**Hydroxycinnamoyl transferase (Os09g0422000) in Oryza sativa [A0A0P0XLX4]**

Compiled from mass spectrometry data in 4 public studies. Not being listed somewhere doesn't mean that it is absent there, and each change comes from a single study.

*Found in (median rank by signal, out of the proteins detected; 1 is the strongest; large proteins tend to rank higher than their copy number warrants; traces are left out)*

- seed  no. 1100 of 6000 (1 study)
- leaf  no. 1400 of 7500 (3 studies, 1300 to 1500)
- shoot (Oryza sativa with Rhizoctonia solani)  no. 1600 of 4300 (1 study)
- shoot  no. 1700 of 4300 (1 study)